Title: PF3D7_0611700 60S ribosomal protein L39, Plasmodium falciparum [C0H4H3]

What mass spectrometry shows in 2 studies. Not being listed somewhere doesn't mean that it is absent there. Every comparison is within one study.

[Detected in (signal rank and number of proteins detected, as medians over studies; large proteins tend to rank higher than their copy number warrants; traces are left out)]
- gametocytes	no. 1700 of 4700 (1 study)
- asexual blood stage (Plasmodium falciparum with Homo sapiens)	no. 2400 of 5900 (1 study)
- cultured cells	no. 2600 of 4100 (1 study)

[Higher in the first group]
- Plasmodium falciparum IGP2 gametocytes in cultured human red blood cells | DPL deletion vs wild type, day 6 | 2.2x (n=4)